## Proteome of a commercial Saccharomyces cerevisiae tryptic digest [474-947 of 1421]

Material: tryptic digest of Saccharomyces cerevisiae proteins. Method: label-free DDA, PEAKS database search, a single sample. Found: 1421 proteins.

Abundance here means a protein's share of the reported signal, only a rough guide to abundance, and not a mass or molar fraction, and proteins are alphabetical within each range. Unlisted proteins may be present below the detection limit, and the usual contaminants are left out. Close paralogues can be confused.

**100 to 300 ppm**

| gene | description |
| --- | --- |
| ALO1 | D-arabinono-1,4-lactone oxidase |
| ARC15 | Actin-related protein 2/3 complex subunit 5 |
| ARC35 | Actin-related protein 2/3 complex subunit 2 |
| ATP3 | ATP synthase subunit gamma, mitochondrial |
| AYR1 | NADPH-dependent 1-acyldihydroxyacetone phosphate reductase |
| BBC1 | Myosin tail region-interacting protein MTI1 |
| BCY1 | cAMP-dependent protein kinase regulatory subunit |
| BDH1 | (R,R)-butanediol dehydrogenase |
| BDH2 | Probable diacetyl reductase [(R)-acetoin forming] 2 |
| CCT2 | T-complex protein 1 subunit beta |
| CCT4 | T-complex protein 1 subunit delta |
| CCT5 | T-complex protein 1 subunit epsilon |
| CPA2 | Carbamoyl phosphate synthase arginine-specific large chain |
| CRN1 | Coronin-like protein |
| DSK2 | Ubiquitin domain-containing protein DSK2 |
| FPR3 | Peptidyl-prolyl cis-trans isomerase |
| FRD1 | Fumarate reductase 1 |
| FUM1 | Fumarate hydratase, mitochondrial |
| FUR1 | Uracil phosphoribosyltransferase |
| GCV2 | Glycine dehydrogenase (decarboxylating), mitochondrial |
| GLC3 | 1,4-alpha-glucan-branching enzyme |
| GLN1 | Glutamine synthetase |
| GRE2 | NADPH-dependent methylglyoxal reductase GRE2 |
| GRX1 | Glutaredoxin-1 |
| HEM2 | Delta-aminolevulinic acid dehydratase |
| HIS5 | Histidinol-phosphate aminotransferase |
| HSP30 | 30 kDa heat shock protein |
| HSP42 | Heat shock protein 42 |
| HYR1 | Glutathione peroxidase-like peroxiredoxin HYR1 |
| ILV3 | Dihydroxy-acid dehydratase, mitochondrial |
| LAP3 | Cysteine proteinase 1, mitochondrial |
| LAT1 | Dihydrolipoyllysine-residue acetyltransferase component of pyruvate dehydrogenase complex, mitochondrial |
| LSB3 | LAS seventeen-binding protein 3 |
| MDH3 | Malate dehydrogenase, peroxisomal |
| MLC1 | Myosin light chain 1 |
| MTD1 | Methylenetetrahydrofolate dehydrogenase [NAD(+)] |
| NAP1 | Nucleosome assembly protein |
| NEW1 | [NU+] prion formation protein 1 |
| NHP6A | Non-histone chromosomal protein 6A |
| NPT1 | Nicotinate phosphoribosyltransferase |
| NSP1 | Nucleoporin NSP1 |
| NSR1 | Nuclear localization sequence-binding protein |
| PCS60 | Oxalate--CoA ligase |
| PDR16 | Phosphatidylinositol transfer protein PDR16 |
| PFY1 | Profilin |
| PGA3 | Plasma membrane-associated coenzyme Q6 reductase PGA3 |
| PMT1 | Dolichyl-phosphate-mannose--protein mannosyltransferase 1 |
| PRE1 | Proteasome subunit beta type-4 |
| PRE2 | Proteasome subunit beta type-5 |
| PRE3 | Proteasome subunit beta type-1 |
| PRE8 | Proteasome subunit alpha type-2 |
| PRE9 | Proteasome subunit alpha type-3 |
| RAS2 | Ras-like protein 2 |
| RIM1 | Single-stranded DNA-binding protein RIM1, mitochondrial |
| RLI1 | Translation initiation factor RLI1 |
| RNA1 | Ran GTPase-activating protein 1 |
| RPL33B | Large ribosomal subunit protein eL33B |
| RPL37B | Large ribosomal subunit protein eL37B |
| RPL9A | Large ribosomal subunit protein uL6A |
| RPL9B | Large ribosomal subunit protein uL6B |
| RPN10 | 26S proteasome regulatory subunit RPN10 |
| RPN12 | 26S proteasome regulatory subunit RPN12 |
| RPN8 | 26S proteasome regulatory subunit RPN8 |
| RPO21 | DNA-directed RNA polymerase II subunit RPB1 |
| RPS28A | Small ribosomal subunit protein eS28A |
| RPT2 | 26S proteasome regulatory subunit 4 homolog |
| RPT6 | 26S proteasome regulatory subunit 8 homolog |
| RSP5 | E3 ubiquitin-protein ligase RSP5 |
| RTN2 | Reticulon-like protein 2 |
| SAM2 | S-adenosylmethionine synthase 2 |
| SEC21 | Coatomer subunit gamma |
| SEC24 | Protein transport protein SEC24 |
| SOD2 | Superoxide dismutase [Mn], mitochondrial |
| TMA7 | Translation machinery-associated protein 7 |
| TPS3 | Trehalose synthase complex regulatory subunit TPS3 |
| TRX1 | Thioredoxin-1 |
| TUB1 | Tubulin alpha-1 chain |
| TUP1 | General transcriptional corepressor TUP1 |
| UBC9 | SUMO-conjugating enzyme UBC9 |
| UGA1 | 4-aminobutyrate aminotransferase |
| VAC8 | Vacuolar protein 8 |
| VMA6 | V-type proton ATPase subunit d |
| WRS1 | Tryptophan--tRNA ligase, cytoplasmic |
| YBR085C-A | Uncharacterized protein YBR085C-A |
| YCF1 | Metal resistance protein YCF1 |
| YCP4 | Flavoprotein-like protein YCP4 |
| YKT6 | Synaptobrevin homolog YKT6 |
| YMR226C | NADP-dependent 3-hydroxy acid dehydrogenase |
| YNL247W | Cysteine--tRNA ligase |
| YNR021W | UPF0674 endoplasmic reticulum membrane protein YNR021W |
| YPR1 | Aldehyde reductase YPR1 |

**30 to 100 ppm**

| gene | protein |
| --- | --- |
| AAP1 | Alanine/arginine aminopeptidase |
| ACP1 | Acyl carrier protein, mitochondrial |
| AHA1 | Hsp90 co-chaperone AHA1 |
| ALD3 | Aldehyde dehydrogenase [NAD(P)+] 2 |
| APT1 | Adenine phosphoribosyltransferase 1 |
| ARC18 | Actin-related protein 2/3 complex subunit 3 |
| ARC40 | Actin-related protein 2/3 complex subunit 1 |
| ARF2 | ADP-ribosylation factor 2 |
| ARG1 | Argininosuccinate synthase |
| ARI1 | NADPH-dependent aldehyde reductase ARI1 |
| ARO2 | Chorismate synthase ARO2 |
| ATP15 | ATP synthase subunit epsilon, mitochondrial |
| BAT1 | Branched-chain-amino-acid aminotransferase, mitochondrial |
| BGL2 | Glucan 1,3-beta-glucosidase |
| BMH2 | Protein BMH2 |
| BNA6 | Nicotinate-nucleotide pyrophosphorylase [carboxylating] |
| CAP1 | F-actin-capping protein subunit alpha |
| CAP2 | F-actin-capping protein subunit beta |
| CAR1 | Arginase |
| CCS1 | Superoxide dismutase 1 copper chaperone |
| CCT6 | T-complex protein 1 subunit zeta |
| CCT7 | T-complex protein 1 subunit eta |
| CDC10 | Cell division control protein 10 |
| CDC12 | Cell division control protein 12 |
| CDC3 | Cell division control protein 3 |
| CDC37 | Hsp90 co-chaperone Cdc37 |
| CDC39 | General negative regulator of transcription subunit 1 |
| CDC42 | Cell division control protein 42 |
| CHO1 | CDP-diacylglycerol--serine O-phosphatidyltransferase |
| CKA2 | Casein kinase II subunit alpha' |
| CLC1 | Clathrin light chain |
| CRH1 | Congo red hypersensitive protein 1 |
| CRM1 | Exportin-1 |
| CSR1 | Phosphatidylinositol transfer protein CSR1 |
| DBP2 | ATP-dependent RNA helicase DBP2 |
| DBP5 | ATP-dependent RNA helicase DBP5 |
| DCS2 | Inactive diphosphatase DCS2 |
| DDR48 | Stress protein DDR48 |
| DHH1 | ATP-dependent RNA helicase DHH1 |
| DNM1 | Dynamin-related protein DNM1 |
| DPH5 | Diphthine methyl ester synthase |
| ECM29 | Proteasome component ECM29 |
| EDE1 | EH domain-containing and endocytosis protein 1 |
| EIS1 | Eisosome protein 1 |
| EMC1 | ER membrane protein complex subunit 1 |
| EMP24 | Endosomal protein P24B |
| ENT3 | Epsin-3 |
| ERG1 | Squalene epoxidase ERG1 |
| ERG2 | C-8 sterol isomerase ERG2 |
| ERG26 | Sterol-4-alpha-carboxylate 3-dehydrogenase ERG26, decarboxylating |
| ERG27 | 3-keto-steroid reductase ERG27 |
| ERG4 | Delta(24(24(1)))-sterol reductase ERG4 |
| ERG9 | Squalene synthase ERG9 |
| ERP1 | Protein ERP1 |
| ERV29 | ER-derived vesicles protein ERV29 |
| EXG1 | Glucan 1,3-beta-glucosidase I/II |
| FAA4 | Long-chain-fatty-acid--CoA ligase 4 |
| FMP52 | Protein FMP52, mitochondrial |
| FPR2 | Peptidyl-prolyl cis-trans isomerase FPR2 |
| FSH1 | Family of serine hydrolases 1 |
| GAD1 | Glutamate decarboxylase |
| GAR1 | H/ACA ribonucleoprotein complex subunit GAR1 |
| GAS5 | 1,3-beta-glucanosyltransferase GAS5 |
| GCN20 | Protein GCN20 |
| GCS1 | ADP-ribosylation factor GTPase-activating protein GCS1 |
| GCY1 | Glycerol 2-dehydrogenase (NADP(+)) |
| GDB1 | Glycogen debranching enzyme |
| GGA2 | ADP-ribosylation factor-binding protein GGA2 |
| GLC7 | Serine/threonine-protein phosphatase PP1-2 |
| GLO1 | Glyoxalase I |
| GLO3 | ADP-ribosylation factor GTPase-activating protein GLO3 |
| GLT1 | Glutamate synthase [NADH] |
| GOR1 | Glyoxylate reductase 1 |
| GPD2 | Glycerol-3-phosphate dehydrogenase [NAD(+)] 2, mitochondrial |
| GPX2 | Glutathione peroxidase-like peroxiredoxin 2 |
| GTT1 | Glutathione S-transferase 1 |
| HAM1 | Inosine triphosphate pyrophosphatase |
| HAS1 | ATP-dependent RNA helicase HAS1 |
| HCH1 | Hsp90 co-chaperone HCH1 |
| HEK2 | Heterogeneous nuclear rnp K-like protein 2 |
| HIS7 | Imidazole glycerol phosphate synthase hisHF |
| HMO1 | High mobility group protein 1 |
| HNT1 | Adenosine 5'-monophosphoramidase HNT1 |
| HRP1 | Nuclear polyadenylated RNA-binding protein 4 |
| HSP31 | Glutathione-independent glyoxalase HSP31 |
| HSP78 | Heat shock protein 78, mitochondrial |
| HTS1 | Histidine--tRNA ligase, mitochondrial |
| HTZ1 | Histone H2A.Z |
| HXT6 | High-affinity hexose transporter HXT6 |
| ILV2 | Acetolactate synthase catalytic subunit, mitochondrial |
| IRC24 | Benzil reductase ((S)-benzoin forming) IRC24 |
| IST2 | Increased sodium tolerance protein 2 |
| KAP95 | Importin subunit beta-1 |
| KGD1 | 2-oxoglutarate dehydrogenase, mitochondrial |
| KGD2 | Dihydrolipoyllysine-residue succinyltransferase component of 2-oxoglutarate dehydrogenase complex, mitochondrial |
| KRE2 | Glycolipid 2-alpha-mannosyltransferase |
| KTR1 | Alpha-1,2 mannosyltransferase KTR1 |
| LEU1 | 3-isopropylmalate dehydratase |
| LIA1 | Deoxyhypusine hydroxylase |
| LSC1 | Succinate--CoA ligase [ADP-forming] subunit alpha, mitochondrial |
| LSM1 | LSM1-LSM7 complex subunit LSM1 |
| LSM4 | LSM complex subunit LSM4 |
| LSM6 | LSM complex subunit LSM6 |
| LYS1 | Saccharopine dehydrogenase [NAD(+), L-lysine-forming] |
| LYS21 | Homocitrate synthase, mitochondrial |
| LYS9 | Saccharopine dehydrogenase [NADP(+), L-glutamate-forming] |
| MAP1 | Methionine aminopeptidase 1 |
| MCA1 | Metacaspase-1 |
| MCK1 | Protein kinase MCK1 |
| MGE1 | GrpE protein homolog, mitochondrial |
| MIR1 | Mitochondrial phosphate carrier protein |
| MRT4 | Ribosome assembly factor MRT4 |
| MVD1 | Diphosphomevalonate decarboxylase |
| MYO5 | Myosin-5 |
| NAT1 | N-terminal acetyltransferase A complex subunit NAT1 |
| NCE102 | Non-classical export protein 2 |
| NCL1 | Multisite-specific tRNA:(cytosine-C(5))-methyltransferase |
| NIF3 | NGG1-interacting factor 3 |
| NMA111 | Pro-apoptotic serine protease NMA111 |
| NNR2 | ATP-dependent (S)-NAD(P)H-hydrate dehydratase |
| NTH1 | Cytosolic neutral trehalase |
| NUM1 | Nuclear migration protein NUM1 |
| NUP2 | Nucleoporin NUP2 |
| ORM1 | Protein ORM1 |
| OST1 | Dolichyl-diphosphooligosaccharide--protein glycosyltransferase subunit 1 |
| PAI3 | Protease A inhibitor 3 |
| PAN1 | Actin cytoskeleton-regulatory complex protein PAN1 |
| PAN5 | 2-dehydropantoate 2-reductase |
| PAR32 | Protein PAR32 |
| PDR15 | ATP-dependent permease PDR15 |
| PDX3 | Pyridoxamine 5'-phosphate oxidase |
| PEP1 | Vacuolar protein sorting/targeting protein VPS10 |
| PET10 | Protein PET10 |
| PGM1 | Phosphoglucomutase 1 |
| PHB1 | Prohibitin-1 |
| PHB2 | Prohibitin-2 |
| PHO11 | Acid phosphatase PHO11 |
| PHO12 | Acid phosphatase PHO12 |
| PHO86 | Inorganic phosphate transporter PHO86 |
| PIM1 | Lon protease homolog, mitochondrial |
| PIN4 | RNA-binding protein PIN4 |
| PLB1 | Lysophospholipase 1 |
| PMT4 | Dolichyl-phosphate-mannose--protein mannosyltransferase 4 |
| PNP1 | Purine nucleoside phosphorylase |
| POB3 | FACT complex subunit POB3 |
| POL30 | Proliferating cell nuclear antigen |
| PRC1 | Carboxypeptidase Y |
| PRD1 | Saccharolysin |
| PRE10 | Probable proteasome subunit alpha type-7 |
| PRE4 | Proteasome subunit beta type-7 |
| PRE7 | Proteasome subunit beta type-6 |
| PRP43 | Pre-mRNA-splicing factor ATP-dependent RNA helicase PRP43 |
| PRS5 | Ribose-phosphate pyrophosphokinase 5 |
| PSG1 | PMA1 stabilization in the Golgi protein 1 |
| PUP1 | Proteasome subunit beta type-2 |
| PUP2 | Proteasome subunit alpha type-5 |
| PUP3 | Proteasome subunit beta type-3 |
| PYC1 | Pyruvate carboxylase 1 |
| PYC2 | Pyruvate carboxylase 2 |
| QCR2 | Cytochrome b-c1 complex subunit 2, mitochondrial |
| QRI1 | UDP-N-acetylglucosamine pyrophosphorylase |
| RAD23 | UV excision repair protein RAD23 |
| RCN2 | Regulator of calcineurin 2 |
| RET3 | Coatomer subunit zeta |
| RFA1 | Replication factor A protein 1 |
| RFS1 | Protein RFS1 |
| RHO3 | GTP-binding protein RHO3 |
| RIB3 | 3,4-dihydroxy-2-butanone 4-phosphate synthase |
| RNQ1 | [PIN+] prion protein RNQ1 |
| RPA190 | DNA-directed RNA polymerase I subunit RPA190 |
| RPB2 | DNA-directed RNA polymerase II subunit RPB2 |
| RPB8 | DNA-directed RNA polymerases I, II, and III subunit RPABC3 |
| RPC40 | DNA-directed RNA polymerases I and III subunit RPAC1 |
| RPL15B | Large ribosomal subunit protein eL15B |
| RPN3 | 26S proteasome regulatory subunit RPN3 |
| RPN5 | 26S proteasome regulatory subunit RPN5 |
| RPN6 | 26S proteasome regulatory subunit RPN6 |
| RPN7 | 26S proteasome regulatory subunit RPN7 |
| RPN9 | 26S proteasome regulatory subunit RPN9 |
| RPS26A | Small ribosomal subunit protein eS26A |
| RPS29A | Small ribosomal subunit protein uS14A |
| RPT1 | 26S proteasome regulatory subunit 7 homolog |
| RPT3 | 26S proteasome regulatory subunit 6B homolog |
| RPT5 | 26S proteasome regulatory subunit 6A |
| RTC3 | Restriction of telomere capping protein 3 |
| RVB1 | RuvB-like protein 1 |
| RVB2 | RuvB-like protein 2 |
| RVS161 | Reduced viability upon starvation protein 161 |
| RVS167 | Reduced viability upon starvation protein 167 |
| SCS2 | Vesicle-associated membrane protein-associated protein SCS2 |
| SDS24 | Protein SDS24 |
| SEC17 | Alpha-soluble NSF attachment protein |
| SEC18 | Vesicular-fusion protein SEC18 |
| SEC28 | Coatomer subunit epsilon |
| SEC4 | Ras-related protein SEC4 |
| SEC61 | Protein transport protein SEC61 |
| SEC63 | Protein translocation protein SEC63 |
| SER3 | D-3-phosphoglycerate dehydrogenase 1 |
| SFM1 | Protein arginine N-methyltransferase SFM1 |
| SHP1 | UBX domain-containing protein 1 |
| SLA1 | Actin cytoskeleton-regulatory complex protein SLA1 |
| SLC1 | 1-acyl-sn-glycerol-3-phosphate acyltransferase |
| SOL3 | 6-phosphogluconolactonase 3 |
| SOL4 | 6-phosphogluconolactonase 4 |
| SPT5 | Transcription elongation factor SPT5 |
| SPT6 | Transcription elongation factor SPT6 |
| SRO9 | RNA-binding protein SRO9 |
| SRP1 | Importin subunit alpha |
| SSA4 | Heat shock protein SSA4 |
| SSD1 | Protein SSD1 |
| SSE2 | Heat shock protein homolog SSE2 |
| SSH1 | Sec sixty-one protein homolog |
| SSO2 | Protein SSO2 |
| STO1 | Nuclear cap-binding protein complex subunit 1 |
| SUC2 | Invertase 2 |
| SUI1 | Eukaryotic translation initiation factor eIF-1 |
| SUI3 | Eukaryotic translation initiation factor 2 subunit beta |
| TCB1 | Tricalbin-1 |
| THO1 | Protein THO1 |
| TIF35 | Eukaryotic translation initiation factor 3 subunit G |
| TIF6 | Eukaryotic translation initiation factor 6 |
| TMA17 | Translation machinery-associated protein 17 |
| TMA20 | Translation machinery-associated protein 20 |
| TOH1 | Probable circularly permuted 1,3-beta-glucanase YJL171C |
| TOM20 | Mitochondrial import receptor subunit TOM20 |
| TOM40 | Mitochondrial import receptor subunit TOM40 |
| TPD3 | Protein phosphatase PP2A regulatory subunit A |
| TRP2 | Anthranilate synthase component 1 |
| TUM1 | Thiosulfate sulfurtransferase TUM1 |
| TWF1 | Twinfilin-1 |
| UBC1 | Ubiquitin-conjugating enzyme E2 1 |
| UBC13 | Ubiquitin-conjugating enzyme E2 13 |
| UBC4 | Ubiquitin-conjugating enzyme E2 4 |
| UBP6 | Ubiquitin carboxyl-terminal hydrolase 6 |
| URA4 | Dihydroorotase |
| URA5 | Orotate phosphoribosyltransferase 1 |
| URA6 | Uridylate kinase |
| URA7 | CTP synthase 1 |
| UTR2 | Congo red hypersensitive protein 2 |
| VMA10 | V-type proton ATPase subunit G |
| VTC1 | Vacuolar transporter chaperone complex subunit 1 |
| WBP1 | Dolichyl-diphosphooligosaccharide--protein glycosyltransferase subunit WBP1 |
| WWM1 | WW domain-containing protein WWM1 |
| YBL036C | Pyridoxal phosphate homeostasis protein |
| YBR056W | Uncharacterized glycosyl hydrolase YBR056W |
| YDL086W | Putative carboxymethylenebutenolidase |
| YET1 | Endoplasmic reticulum transmembrane protein 1 |
| YGR054W | Eukaryotic translation initiation factor 2A |
| YGR130C | Uncharacterized protein YGR130C |
| YHR138C | Uncharacterized protein YHR138C |
| YJL068C | S-formylglutathione hydrolase |
| YJR096W | Uncharacterized oxidoreductase YJR096W |
| YKR018C | IML2-like protein YKR018C |
| YMR090W | UPF0659 protein YMR090W |
| YMR196W | Uncharacterized protein YMR196W |
| YOP1 | Protein YOP1 |
| YPK1 | Serine/threonine-protein kinase YPK1 |
| YPR148C | Uncharacterized protein YPR148C |
| YPT7 | Ypt/Rab-type GTPase YPT7 |

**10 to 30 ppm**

| gene | protein name |
| --- | --- |
| ADE8 | Phosphoribosylglycinamide formyltransferase |
| ALG9 | Alpha-1,2-mannosyltransferase ALG9 |
| ALT1 | Alanine aminotransferase, mitochondrial |
| AMS1 | Alpha-mannosidase |
| ARC19 | Actin-related protein 2/3 complex subunit 4 |
| ARD1 | N-terminal acetyltransferase A complex catalytic subunit ARD1 |
| ARG7 | Arginine biosynthesis bifunctional protein ArgJ, mitochondrial |
| ARL1 | ADP-ribosylation factor-like protein 1 |
| ASP1 | L-asparaginase 1 |
| ATP5 | ATP synthase subunit 5, mitochondrial |
| BNA3 | Probable kynurenine--oxoglutarate transaminase BNA3 |
| CAJ1 | Protein CAJ1 |
| CCC1 | Protein CCC1 |
| CDC11 | Cell division control protein 11 |
| CHO2 | Phosphatidylethanolamine N-methyltransferase |
| CHS5 | Chitin biosynthesis protein CHS5 |
| CIC1 | Proteasome-interacting protein CIC1 |
| CIR1 | Probable electron transfer flavoprotein subunit beta |
| CKB1 | Casein kinase II subunit beta |
| CMK1 | Calcium/calmodulin-dependent protein kinase I |
| CRP1 | Cruciform DNA-recognizing protein 1 |
| CTR1 | Copper transport protein CTR1 |
| CTT1 | Catalase T |
| CWH41 | Mannosyl-oligosaccharide glucosidase |
| DDI1 | DNA damage-inducible protein 1 |
| DOA1 | Protein DOA1 |
| DST1 | Transcription elongation factor S-II |
| EAP1 | Protein EAP1 |
| ERG28 | Ergosterol biosynthetic protein 28 |
| ESS1 | Peptidyl-prolyl cis-trans isomerase ESS1 |
| ETT1 | Enhancer of translation termination 1 |
| FMP41 | Oxaloacetate tautomerase FMP41, mitochondrial |
| GCD6 | Translation initiation factor eIF2B subunit epsilon |
| GDH2 | NAD-specific glutamate dehydrogenase |
| GLO2 | Hydroxyacylglutathione hydrolase, cytoplasmic isozyme |
| GPT2 | Glycerol-3-phosphate O-acyltransferase 2 |
| GRX3 | Monothiol glutaredoxin-3 |
| HBT1 | Protein HBT1 |
| HEM13 | Oxygen-dependent coproporphyrinogen-III oxidase |
| HEM15 | Ferrochelatase, mitochondrial |
| HHO1 | Histone H1 |
| HOG1 | Mitogen-activated protein kinase HOG1 |
| HOM3 | Aspartokinase |
| IFA38 | Very-long-chain 3-oxoacyl-CoA reductase |
| KAP104 | Importin subunit beta-2 |
| KTR3 | Probable mannosyltransferase KTR3 |
| LAP2 | Leucine aminopeptidase 2 |
| LHP1 | La protein homolog |
| LSM12 | Protein LSM12 |
| LYS2 | L-2-aminoadipate reductase |
| LYS20 | Homocitrate synthase, cytosolic isozyme |
| MAM33 | Mitochondrial acidic protein MAM33 |
| MDJ1 | DnaJ homolog 1, mitochondrial |
| MNN11 | Probable alpha-1,6-mannosyltransferase MNN11 |
| MNN2 | Alpha-1,2-mannosyltransferase MNN2 |
| MNP1 | Large ribosomal subunit protein bL12m |
| MRI1 | Methylthioribose-1-phosphate isomerase |
| MTC1 | Maintenance of telomere capping protein 1 |
| MXR1 | Peptide methionine sulfoxide reductase |
| MYO2 | Myosin-2 |
| MYO3 | Myosin-3 |
| NDI1 | Rotenone-insensitive NADH-ubiquinone oxidoreductase, mitochondrial |
| NIC96 | Nucleoporin NIC96 |
| NNR1 | NAD(P)H-hydrate epimerase |
| NOP7 | Pescadillo homolog |
| OM45 | Mitochondrial outer membrane protein OM45 |
| OSM1 | Fumarate reductase 2 |
| PAT1 | Deadenylation-dependent mRNA-decapping factor PAT1 |
| PBP4 | Protein PBP4 |
| PHO85 | Cyclin-dependent protein kinase PHO85 |
| PIS1 | CDP-diacylglycerol--inositol 3-phosphatidyltransferase |
| PRS1 | Ribose-phosphate pyrophosphokinase 1 |
| PRS3 | Ribose-phosphate pyrophosphokinase 3 |
| PTC3 | Protein phosphatase 2C homolog 3 |
| PTM1 | Membrane protein PTM1 |
| PYK2 | Pyruvate kinase 2 |
| RBL2 | Tubulin-specific chaperone A |
| RFA2 | Replication factor A protein 2 |
| RHO1 | GTP-binding protein RHO1 |
| RPA135 | DNA-directed RNA polymerase I subunit RPA135 |
| RPA43 | DNA-directed RNA polymerase I subunit RPA43 |
| SDS22 | Protein phosphatase 1 regulatory subunit SDS22 |
| SEC16 | COPII coat assembly protein SEC16 |
| SFB3 | SED5-binding protein 3 |
| SHB17 | Sedoheptulose 1,7-bisphosphatase |
| SKP1 | Suppressor of kinetochore protein 1 |
| SPG4 | Stationary phase protein 4 |
| SRM1 | Guanine nucleotide exchange factor SRM1 |
| SRP72 | Signal recognition particle subunit SRP72 |
| STT3 | Dolichyl-diphosphooligosaccharide--protein glycosyltransferase subunit STT3 |
| SVF1 | Ceramide-binding protein SVF1 |
| SWP1 | Dolichyl-diphosphooligosaccharide--protein glycosyltransferase subunit SWP1 |
| SYP1 | Suppressor of yeast profilin deletion |
| TAF14 | Transcription initiation factor TFIID subunit 14 |
| TIF4631 | Eukaryotic initiation factor 4F subunit p150 |
| TIM44 | Mitochondrial import inner membrane translocase subunit TIM44 |
| TIM50 | Mitochondrial import inner membrane translocase subunit TIM50 |
| TMA22 | Translation machinery-associated protein 22 |
| TOM22 | Mitochondrial import receptor subunit TOM22 |
| TRP3 | Multifunctional tryptophan biosynthesis protein |
| TY1A-DR1 | Transposon Ty1-DR1 Gag polyprotein |
| TY1A-DR6 | Transposon Ty1-DR6 Gag polyprotein |
| TY1A-GR1 | Transposon Ty1-GR1 Gag polyprotein |
| TY1A-GR2 | Transposon Ty1-GR2 Gag polyprotein |
| TY1A-LR4 | Transposon Ty1-LR4 Gag polyprotein |
| TY1A-ML2 | Transposon Ty1-ML2 Gag polyprotein |
| UFD2 | E4 ubiquitin-protein ligase UFD2 |
| VPS21 | Vacuolar protein sorting-associated protein 21 |
| YCK2 | Casein kinase I homolog 2 |
| YFR006W | Uncharacterized peptidase YFR006W |
| YHI9 | Uncharacterized isomerase YHI9 |
| YIF1 | Protein transport protein YIF1 |
| YIP3 | Prenylated Rab acceptor 1 |
| YKL033W-A | Probable pseudouridine-5'-phosphatase YKL033W-A |
| YLR257W | Uncharacterized protein YLR257W |
| YML131W | Uncharacterized membrane protein YML131W |
| YMR027W | Damage-control phosphatase YMR027W |
| YOL057W | Probable dipeptidyl peptidase 3 |
| YPR127W | Putative pyridoxal reductase |
| YPR172W | Pyridoxamine 5'-phosphate oxidase homolog |
| YPT31 | GTP-binding protein YPT31/YPT8 |
| YRO2 | Protein YRO2 |
| YSA1 | ADP-ribose pyrophosphatase |
| ZPR1 | Zinc finger chaperone ZPR1 |